**Escherichia coli napC Cytochrome c-type protein NapC [P0ABL5]**

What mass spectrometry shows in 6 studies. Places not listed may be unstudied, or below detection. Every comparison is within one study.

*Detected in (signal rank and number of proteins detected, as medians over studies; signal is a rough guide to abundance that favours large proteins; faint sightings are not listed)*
- cultured cells — #1400 of 2500 (3 studies, 1100 to 1600)
- biofilm — #1600 of 2400 (1 study)

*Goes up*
- Escherichia coli ATCC 25922 grown to early stationary phase in Mueller-Hinton broth | nitroxoline-resistant mutant M7 vs wild type | 1.6× (n=4)

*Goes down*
- uropathogenic Escherichia coli CFT073 cells grown in MOPS glucose minimal medium | fur deletion vs wild type, anaerobic growth | 2.6× (n=3)
- Escherichia coli K-12 MG1655 cells grown in MOPS glucose minimal medium | fur deletion vs wild type, anaerobic growth | 3.9× (n=3)
- Escherichia coli K-12 MG1655 cells grown in MOPS glucose minimal medium | aerobic vs anaerobic growth, wild type | 8.9× (n=3)